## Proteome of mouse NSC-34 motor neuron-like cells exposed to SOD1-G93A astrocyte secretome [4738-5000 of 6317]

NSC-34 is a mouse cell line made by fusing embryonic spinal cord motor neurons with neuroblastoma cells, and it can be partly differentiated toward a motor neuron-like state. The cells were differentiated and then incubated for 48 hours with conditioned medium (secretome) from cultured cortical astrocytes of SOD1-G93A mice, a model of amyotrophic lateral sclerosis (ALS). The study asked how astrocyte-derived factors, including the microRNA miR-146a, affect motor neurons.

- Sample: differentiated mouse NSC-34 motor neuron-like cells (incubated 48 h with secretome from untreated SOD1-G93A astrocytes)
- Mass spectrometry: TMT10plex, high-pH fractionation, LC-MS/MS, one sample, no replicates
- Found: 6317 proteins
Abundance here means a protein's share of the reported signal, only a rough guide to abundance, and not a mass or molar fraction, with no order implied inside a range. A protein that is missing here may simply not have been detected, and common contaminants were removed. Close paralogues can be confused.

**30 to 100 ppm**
Mth938 domain-containing protein (AAMDC) [D3YZD8]; ATP-binding cassette sub-family C member 4 (Abcc4) [E9Q236]; Actin-related protein 6 (ACTR6) [A0A0R4J009]; Ankyrin repeat and IBR domain-containing protein 1 (Ankib1) [Q6ZPS6]; ADP-ribosylation factor-like protein 6-interacting protein 6 (Arl6ip6) [Q8BH07]; Histone chaperone ASF1A (Asf1a) [Q9CQE6]; Autophagy-related protein 9A (ATG9A) [A0A087WP33]; Bromodomain-containing protein 8 (BRD8) [D3YZC7]; Cyclin-dependent kinase 12 (Cdk12) [Q14AX6]; Cyclin-dependent kinase 7 (Cdk7) [Q03147]; Metal transporter CNNM4 (Cnnm4) [Q69ZF7]; CCR4-NOT transcription complex subunit 7 (CNOT7) [Q543X5]; Collagen alpha-1(XI) chain (Col11a1) [Q61245]; Collagen alpha-2(V) chain (Col5a2) [Q3U962]; Copine-2 (CPNE2) [A0A0R4J1D0]; AlphaCstF-64 variant 4 (CSTF2) [A2AEK1]; Di-N-acetylchitobiase (Ctbs) [Q8R242]; Cathepsin O (Ctso) [Q8BM88]; Cytohesin-3 (Cyth3) [O08967]; Delta(24)-sterol reductase (Dhcr24) [Q8VCH6]; DnaJ homolog subfamily C member 1 (Dnajc1) [Q61712]; Endothelial differentiation-related factor 1 (Edf1) [Q9JMG1]; Ectopic P granules protein 5 homolog (Epg5) [Q80TA9]; Novel protein (FAM3A) [I7HJS7]; FLYWCH-type zinc finger-containing protein 1 (Flywch1) [Q8CI03]; Fucose mutarotase (FUOM) [D3YWS7].
Glutamine amidotransferase-like class 1 domain-containing protein 1 (Gatd1) [Q8BFQ8]; GM2 ganglioside activator protein (GM2A) [Q5F1Z8]; Adenosine 5'-monophosphoramidase HINT3 (Hint3) [Q9CPS6]; Isoamyl acetate-hydrolyzing esterase 1 homolog (Iah1) [Q9DB29]; Intraflagellar transport protein 81 homolog (Ift81) [O35594]; U3 small nucleolar ribonucleoprotein protein IMP3 (Imp3) [Q921Y2]; IQ motif and SEC7 domain-containing protein 1 (IQSEC1) [E9PUA3]; Integrin alpha-2 (Itga2) [Q62469]; Integral membrane protein 2B (Itm2b) [O89051]; Katanin p60 ATPase-containing subunit A1 (KATNA1) [E9PZI6]; F-box and leucine-rich repeat protein 11 (KDM2A) [F6YRW4]; Kinesin-like protein (KIFC5B) [E9PUA5]; Kelch domain-containing protein 2 (Klhdc2) [Q4G5Y1]; Kynurenine--oxoglutarate transaminase 3 (Kyat3) [Q71RI9]; Serine/threonine-protein kinase LATS1 (Lats1) [Q8BYR2]; Lipase maturation factor 2 (Lmf2) [Q8C3X8]; Target of rapamycin complex subunit LST8 (Mlst8) [Q9DCJ1]; 39S ribosomal protein L10, mitochondrial (MRPL10) [A2A715]; Methionine sulfoxide reductase B3 (MSRB3) [A0A0R4J139]; Neighbor of Brca1 gene 1 (NBR1) [A1L329]; Bifunctional heparan sulfate N-deacetylase/N-sulfotransferase 1 (Ndst1) [Q3UHN9]; 3-oxoacyl-[acyl-carrier-protein] synthase, mitochondrial (Oxsm) [Q9D404]; [Pyruvate dehydrogenase (acetyl-transferring)] kinase isozyme 1, mitochondrial (Pdk1) [Q8BFP9]; Inactive tyrosine-protein kinase PEAK1 (Peak1) [Q69Z38]; Peroxisomal membrane protein PEX16 (Pex16) [Q91XC9]; Peroxisome biogenesis factor 2 (Pex2) [P55098].
Phospholipid scramblase 1 (Plscr1) [Q9JJ00]; DNA-directed RNA polymerase III subunit RPC8 (Polr3h) [Q9D2C6]; Phostensin (Ppp1r18) [Q8BQ30]; Serine/threonine-protein phosphatase (PPP3CB) [E0CZ78]; Putative protein arginine N-methyltransferase 9 (PRMT9) [F8WIU7]; Ribonuclease H2 subunit B (Rnaseh2b) [Q80ZV0]; E3 ubiquitin-protein ligase RNF185 (Rnf185) [Q91YT2]; RNA polymerase II-associated protein 1 (Rpap1) [Q80TE0]; Ribonuclease P protein subunit p25-like protein (Rpp25l) [Q99JH1]; Protein S100-A10 (S100a10) [P08207]; Sterile alpha motif domain-containing protein 9-like (SAMD9L) [E9PX59]; Solute carrier family 38 member 10 (Slc38a10) [Q5I012]; Sphingosine kinase 2 (SPHK2) [Q58E38]; Steroid receptor RNA activator 1 (SRA1) [G3X8R2]; Sulfiredoxin-1 (SRXN1) [A2AQU8]; TBC1 domain family member 5 (Tbc1d5) [Q80XQ2]; TATA-box-binding protein (TBP) [F6XYI9]; Serine/threonine-protein kinase tousled-like 1 (Tlk1) [Q8C0V0]; TNF receptor-associated factor 3 (Traf3) [Q60803]; Multifunctional methyltransferase subunit TRM112-like protein (Trmt112) [Q9DCG9]; Thioredoxin domain-containing protein 17 (Txndc17) [Q9CQM5]; Ubiquitin-like protein 7 (Ubl7) [Q91W67]; Vacuolar protein sorting-associated protein 26C (Vps26c) [O35075]; MCG16685, isoform CRA_d (WTAP) [E0CYH0]; SCAN domain containing 3 (Zbed5) [B2RPU8]; mRNA decay activator protein ZFP36L2 (Zfp36l2) [P23949].
Protrudin (ZFYVE27) [E9Q4U6].

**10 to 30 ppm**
Protein 2410002F23Rik (2410002F23RIK) [Q3TE80]; Protein 5031439G07Rik (5031439G07RIK) [B1APX2]; Angiotensin-converting enzyme (ACE) [F6QCP8]; Actin, aortic smooth muscle (Acta2) [P62737]; Disintegrin and metalloproteinase domain-containing protein 15 (Adam15) [O88839]; Adipocyte enhancer-binding protein 1 (Aebp1) [Q640N1]; Actin filament-associated protein 1-like 2 (Afap1l2) [Q5DTU0]; Agrin (AGRN) [M0QWP1]; Aldose reductase-related protein 2 (Akr1b8) [P45377]; Nucleic acid dioxygenase ALKBH1 (Alkbh1) [P0CB42]; Protein Ankhd1 (ANKHD1) [E9PUR0]; AP-5 complex subunit sigma-1 (AP5S1) [A2ANC6]; Apolipoprotein D (Apod) [P51910]; ADP-ribosylation factor 6 (Arf6) [P62331]; Rho GTPase-activating protein 18 (Arhgap18) [Q8K0Q5]; Ankyrin repeat and SOCS box protein 6 (Asb6) [Q91ZU1]; Aurora kinase B (Aurkb) [O70126]; B-cell CLL/lymphoma 7 protein family member B (BCL7B) [D3YYL1]; Baculoviral IAP repeat-containing protein 5 (Birc5) [O70201]; Protein Btbd2 (BTBD2) [E9PUS2]; Voltage-dependent calcium channel subunit alpha-2/delta-1 (Cacna2d1) [O08532]; E3 ubiquitin-protein ligase Hakai (CBLL1) [A0A087WPK1].
Coiled-coil domain-containing protein 167 (CCDC167) [D6RG69]; Threonylcarbamoyladenosine tRNA methylthiotransferase (Cdkal1) [Q91WE6]; Cyclin-dependent kinase 4 inhibitor B (Cdkn2b) [P55271]; Centromere protein C (Cenpc) [P49452]; Centromere protein O (CENPO) [B8JK51]; Putative glutathione-specific gamma-glutamylcyclotransferase 2 (Chac2) [Q9CQG1]; Cholesin (Chlsn) [Q9CXL3]; Protein Cln6 (CLN6) [Q3U466]; COX assembly mitochondrial protein homolog (Cmc1) [Q9CPZ8]; COMM domain-containing protein 5 (COMMD5) [A0A0R4J0U7]; Catechol O-methyltransferase domain-containing protein 1 (COMTD1) [H3BJ37]; DDB1- and CUL4-associated factor 6 (Dcaf6) [Q9DC22]; DDB1- and CUL4-associated factor 7 (Dcaf7) [P61963]; Protein 9030617O03Rik (Dglucy) [E9QMK9]; Trans-1,2-dihydrobenzene-1,2-diol dehydrogenase (Dhdh) [Q9DBB8]; Dehydrogenase/reductase SDR family member 11 (Dhrs11) [Q3U0B3]; Endoribonuclease Dicer (DICER1) [F8VQ54]; GTP-binding protein Di-Ras2 (DIRAS2) [Q3UWU7]; ATP synthase subunit s, mitochondrial (Dmac2l) [Q9CRA7]; Auxilin (Dnajc6) [Q80TZ3]; Dedicator of cytokinesis protein 9 (DOCK9) [E9QMR2]; Zinc finger protein ubi-d4 (DPF2) [D3Z5N6].
Segment polarity protein dishevelled homolog DVL-2 (Dvl2) [Q60838]; Egl nine homolog 1 (Egln1) [Q91YE3]; RNA polymerase II elongation factor ELL (Ell) [O08856]; Mammalian ependymin-related protein 1 (Epdr1) [Q99M71]; Ephrin type-A receptor 2 (Epha2) [Q03145]; Exocyst complex component 6 (EXOC6) [Q3U9D6]; Protein FAM162A (Fam162a) [Q9D6U8]; Protein FAM210B, mitochondrial (Fam210b) [Q9D8B6]; Protein FAM60A (FAM60A) [A0A0N4SW48]; Fanconi anemia group A protein homolog (FANCA) [F7CK17]; F-box only protein 44 (FBXO44) [A2A7H4]; rRNA-processing protein FCF1 homolog (FCF1) [E9Q186]; Formin-like protein 3 (FMNL3) [D3Z7A7]; Folliculin-interacting protein 1 (FNIP1) [F6RJ64]; Protein farnesyltransferase subunit beta (FNTB) [D3YWJ4]; FERM domain-containing protein 8 (Frmd8) [Q3UFK8]; Large ribosomal subunit protein mL64 (Gadd45gip1) [Q9CR59]; Gamma-glutamyl hydrolase (Ggh) [Q9Z0L8]; Integral membrane protein GPR180 (Gpr180) [Q8BPS4]; Germ cell-specific gene 2 (GSG2) [A0A0R4J0P2]; General transcription factor IIH subunit 1 (GTF2H1) [E9QKD9]; GDNF-inducible zinc finger protein 1 (Gzf1) [Q4VBD9].
Haloacid dehalogenase-like hydrolase domain-containing protein 2 (Hdhd2) [Q3UGR5]; Hypoxanthine-guanine phosphoribosyltransferase (Hprt1) [P00493]; Protein HTATIP2 (Htatip2) [Q9Z2G9]; Protein Ifit3b (Ifit3b) [E9PV48]; Intraflagellar transport protein 56 (Ift56) [Q8BS45]; Immunity-related GTPase family M protein 3 (Igtp) [Q9DCE9]; Interferon regulatory factor 2-binding protein 1 (Irf2bp1) [Q8R3Y8]; E3 ubiquitin-protein ligase KCMF1 (Kcmf1) [Q80UY2]; Kinesin-like protein KIF1C (KIF1C) [E9Q9B0]; Kaptin (KPTN) [G3X8R1]; Kynurenine--oxoglutarate transaminase 1 (Kyat1) [A2AQY8]; LIM domain-binding protein 1 (Ldb1) [P70662]; LIM domain kinase 1 (LIMK1) [E9PVB6]; LIM and senescent cell antigen-like-containing domain protein 2 (Lims2) [Q91XD2]; Lysyl oxidase homolog 2 (Loxl2) [P58022]; Leucine-rich repeat and calponin homology domain-containing protein 4 (Lrch4) [Q921G6]; Volume-regulated anion channel subunit LRRC8D (Lrrc8d) [Q8BGR2]; Leucine-zipper-like transcriptional regulator 1 (LZTR1) [E9PUQ1]; Epididymis-specific alpha-mannosidase (Man2b2) [O54782]; MAP kinase-activated protein kinase 2 (Mapkapk2) [P49138]; E3 ubiquitin-protein ligase MARCHF6 (Marchf6) [Q6ZQ89]; MARCKS-related protein (Marcksl1) [P28667].
Metallo-beta-lactamase domain-containing protein 1 (Mblac1) [Q8BWY4]; Membrane-bound transcription factor site-1 protease (Mbtps1) [Q9WTZ2]; Germinal-center associated nuclear protein (Mcm3ap) [Q9WUU9]; Methyl-CpG-binding protein 2 (Mecp2) [Q9Z2D6]; Lysosomal dipeptide transporter MFSD1 (Mfsd1) [Q9DC37]; E3 ubiquitin-protein ligase Midline-1 (MID1) [B1AV01]; Mesoderm induction early response protein 1 (Mier1) [Q5UAK0]; Multiple inositol polyphosphate phosphatase 1 (Minpp1) [Q9Z2L6]; E3 ubiquitin-protein ligase makorin-1 (MKRN1) [E9QAG7]; MOB kinase activator 3A (Mob3a) [Q8BSU7]; Large ribosomal subunit protein mL48 (Mrpl48) [Q8JZS9]; Large ribosomal subunit protein mL50 (Mrpl50) [Q8VDT9]; Peptide chain release factor 1-like, mitochondrial (Mtrf1l) [Q8BJU9]; Myeloid differentiation primary response protein MyD88 (Myd88) [P22366]; Myogenesis-regulating glycosidase (Myorg) [Q69ZQ1]; Arylamine N-acetyltransferase 2 (Nat2) [P50295]; Neuron navigator 1 (Nav1) [Q8CH77]; Protein Nbeal1 (NBEAL1) [E9PYP2]; Nuclear receptor coactivator 7 (Ncoa7) [Q6DFV7]; Nuclear receptor corepressor 2 (NCOR2) [E9PY55]; Nek1 protein (NEK1) [B7ZWK0]; Nucleolar complex protein 4 homolog (Noc4l) [Q8BHY2].
Nuclear receptor 2C2-associated protein (Nr2c2ap) [Q3TV70]; COUP transcription factor 2 (Nr2f2) [P43135]; tRNA (cytosine(72)-C(5))-methyltransferase NSUN6 (Nsun6) [Q7TS68]; Organic solute carrier 1 (OSCP1) [A2A8Y5]; P2X purinoceptor (P2RX4) [D3Z5U5]; Peroxisomal N(1)-acetyl-spermine/spermidine oxidase (Paox) [Q8C0L6]; Probable proline--tRNA ligase, mitochondrial (PARS2) [A8Y5T6]; Retrotransposon-derived protein PEG10 (PEG10) [E9Q3F7]; Paternally-expressed gene 3 protein (Peg3) [Q3URU2]; Peroxisomal membrane protein PEX13 (Pex13) [Q9D0K1]; Peroxisome assembly protein 26 (Pex26) [Q8BGI5]; Patatin-like phospholipase domain-containing protein 7 (Pnpla7) [A2AJ88]; Podocalyxin (PODXL) [Q791G4]; Serum paraoxonase/lactonase 3 (Pon3) [Q62087]; 5'-AMP-activated protein kinase subunit gamma-2 (Prkag2) [Q91WG5]; Proline-serine-threonine phosphatase-interacting protein 1 (PSTPIP1) [A0A0R4J0P5]; Receptor-type tyrosine-protein phosphatase eta (PTPRJ) [A2AWF8]; Partner of Y14 and mago (Pym1) [Q8CHP5]; Pyridine nucleotide-disulfide oxidoreductase domain-containing protein 2 (Pyroxd2) [Q3U4I7]; UPF0489 protein C5orf22 homolog (Q8BGC1); Uncharacterized protein CXorf38 homolog (Q8C5K5); Ras-related protein Rab-28 (Rab28) [Q3TWY9].
Ras-related protein Rab-2B (Rab2b) [P59279]; Ras-related protein Rab-3B (RAB3B) [A2A7Z6]; RAF proto-oncogene serine/threonine-protein kinase (Raf1) [Q99N57]; REST corepressor 2 (RCOR2) [A0A0R4J1I0]; Reticulophagy regulator 3 (Retreg3) [Q9CQV4]; Raftlin (Rftn1) [Q6A0D4]; Ral guanine nucleotide dissociation stimulator-like 3 (Rgl3) [Q3UYI5]; Receptor-interacting serine/threonine-protein kinase 3 (RIPK3) [E9PZP3]; Regulator of microtubule dynamics protein 1 (Rmdn1) [Q9DCV4]; Protein Rnf113a2 (RNF113A2) [Q14B01]; E3 ubiquitin-protein ligase RNF181 (Rnf181) [Q9CY62]; Protein rogdi homolog (Rogdi) [Q3TDK6]; Ribulose-phosphate 3-epimerase (RPE) [B2KGF0]; Ribosomal protein S6 kinase alpha-2 (Rps6ka2) [Q9WUT3]; Splicing factor, arginine/serine-rich 19 (Scaf1) [Q5U4C3]; Protein-associating with the carboxyl-terminal domain of ezrin (Scyl3) [Q9DBQ7]; SEC22 vesicle trafficking protein homologe A (S. cerevisiae) (SEC22A) [B2RSR2]; Selenoprotein N (Selenon) [D3Z2R5]; Selenide, water dikinase 1 (Sephs1) [Q8BH69]; Selenide, water dikinase 2 (Sephs2) [P97364]; Protein Shroom2 (Shroom2) [A2ALU4]; Mitochondrial adenyl nucleotide antiporter SLC25A23 (Slc25a23) [Q6GQS1].
Solute carrier family 2, facilitated glucose transporter member 1 (Slc2a1) [P17809]; Zinc transporter ZIP6 (SLC39A6) [D3Z7N4]; Sodium-dependent neutral amino acid transporter B(0)AT2 (Slc6a15) [Q8BG16]; Large neutral amino acids transporter small subunit 2 (Slc7a8) [Q9QXW9]; Sodium/calcium exchanger 2 (Slc8a2) [Q8K596]; Sorting nexin-16 (Snx16) [Q8C080]; Maspardin (Spg21) [Q9CQC8]; Spindlin-1 (Spin1) [Q61142]; Synaptotagmin-6 (SYT6) [Q3UY13]; Transcription initiation factor TFIID subunit 9 (Taf9) [A0A087WNM2]; Transport and Golgi organization 2 homolog (Tango2) [P54797]; Transport and Golgi organization protein 6 homolog (Tango6) [Q8C3S2]; TBC1 domain family member 10A (Tbc1d10a) [P58802]; TBC1 domain family member 2A (Tbc1d2) [B1AVH7]; Tubulin-specific chaperone C (TBCC) [A0A0R4J0M1]; Transforming growth factor beta-1-induced transcript 1 protein (TGFB1I1) [E9Q1D5]; Transforming growth factor-beta receptor-associated protein 1 (Tgfbrap1) [Q3UR70]; Protein timeless homolog (Timeless) [Q9R1X4]; Mitochondrial import inner membrane translocase subunit Tim8 B (Timm8b) [P62077]; Metalloproteinase inhibitor 2 (Timp2) [P25785]; MCG14605, isoform CRA_c (Trp53rkb) [Q543M9]; Gamma-tubulin complex component 6 (TUBGCP6) [E9Q6P4].
Non-receptor tyrosine-protein kinase TYK2 (TYK2) [E9QJS1]; Ubiquitin carboxyl-terminal hydrolase 36 (Usp36) [B1AQJ2]; Valine--tRNA ligase, mitochondrial (Vars2) [Q3U2A8]; Vacuolar protein sorting-associated protein 37A (Vps37a) [Q8CHS8]; WASH complex subunit 1 (Washc1) [Q8VDD8]; Zinc finger CCHC domain-containing protein 17 (Zcchc17) [Q9ESX4]; Zinc finger protein 219 (Znf219) [Q6IQX8]; Zinc finger protein 385A (Znf385a) [Q8VD12].